## relA, GTP pyrophosphokinase, Bacillus subtilis

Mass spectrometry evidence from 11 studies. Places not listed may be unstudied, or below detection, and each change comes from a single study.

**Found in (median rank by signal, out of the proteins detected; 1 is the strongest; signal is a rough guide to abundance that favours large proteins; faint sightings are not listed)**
  pellicle biofilm — #450 of 2500 (1 study)
  cultured cells — #490 of 1700 (7 studies, 360 to 880)
  spores — #490 of 1500 (2 studies, 350 to 630)
  spores and germinating cells — #890 of 1500 (1 study)

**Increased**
  ymcA deletion vs wild type, late exponential phase, in Bacillus subtilis 168 cells grown in LB: 1.9-fold (n=4)